# NLRP6, NACHT, LRR and PYD domains-containing protein 6, Homo sapiens

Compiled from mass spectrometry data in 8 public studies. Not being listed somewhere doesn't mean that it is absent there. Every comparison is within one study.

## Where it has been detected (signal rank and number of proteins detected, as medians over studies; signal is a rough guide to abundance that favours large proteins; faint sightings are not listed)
jejunal mucosa [#1100 of 6400 (1 study)]
jejunal enterocytes [#1600 of 6200 (1 study)]
ileum [#1500 of 3500 (1 study)]
liver spheroids [#2000 of 5900 (1 study)]
intestine [#1300 of 2600 (1 study)]
SW1463 cells [#3600 of 8600 (1 study)]

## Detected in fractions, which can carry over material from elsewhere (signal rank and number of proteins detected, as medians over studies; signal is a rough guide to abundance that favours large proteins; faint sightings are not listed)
amniotic fluid, extracellular vesicles [#700 of 3400 (1 study)]

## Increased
basal-out suspension culture vs Matrigel culture, both in differentiation medium for 6 days [human jejunal enteroids derived from adult stem cells]: 3.5x (n=4)
apical-out suspension culture vs Matrigel culture, both in differentiation medium for 6 days [human jejunal enteroids derived from adult stem cells]: 6.2x (n=4)
2 days after wounding vs 1 day after wounding [full-thickness skin biopsies from leg wounds of healthy older adults]: 1.7x (n=14)
7 days after wounding vs 1 day after wounding [full-thickness skin biopsies from leg wounds of healthy older adults]: 1.4x (n=14)

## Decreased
term vs second trimester gestation [extracellular vesicles isolated from human amniotic fluid]: quantified only in Second trimester (n=6)